**trxB2, Thioredoxin reductase in Pseudomonas aeruginosa**

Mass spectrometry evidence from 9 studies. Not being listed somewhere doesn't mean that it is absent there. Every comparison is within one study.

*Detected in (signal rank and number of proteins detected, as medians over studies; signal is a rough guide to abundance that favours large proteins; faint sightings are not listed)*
* pellicle biofilm	rank 740 of 1800 (1 study)
* cultured cells	rank 1100 of 3100 (6 studies, 710 to 2100)
* cultured cells (Pseudomonas aeruginosa with Pseudomonas phage phiKZ)	rank 1700 of 3000 (2 studies, 1300 to 2000)
* cultured cells (Pseudomonas aeruginosa with Pseudomonas phage WCHPA-P1)	rank 2100 of 3400 (1 study)

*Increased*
* hydrogen peroxide (2 h) vs untreated 2 h control [Pseudomonas aeruginosa clinical isolate LESB58 grown in cation-adjusted Mueller-Hinton broth]: 4.6-fold (n=4)
* nutrient-replete growth vs 48 h nitrogen starvation [Pseudomonas aeruginosa UCBPP-PA14 cells in MOPS minimal medium]: 16-fold (n=4)

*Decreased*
* aztreonam (4 h) vs untreated 4 h control [Pseudomonas aeruginosa clinical isolate LESB58 grown in cation-adjusted Mueller-Hinton broth]: 1.9-fold (n=4)
* oxaborole-resistant mutant 5 vs wild type [Pseudomonas aeruginosa cultured in LB medium to early stationary phase]: 1.6-fold (n=4)
* oxaborole-resistant mutant 7 vs wild type [Pseudomonas aeruginosa cultured in LB medium to early stationary phase]: 1.8-fold (n=4)
* oxaborole-resistant mutant 10 vs wild type [Pseudomonas aeruginosa cultured in LB medium to early stationary phase]: 1.8-fold (n=4)
* oxaborole-resistant mutant 11 vs wild type [Pseudomonas aeruginosa cultured in LB medium to early stationary phase]: 1.8-fold (n=4)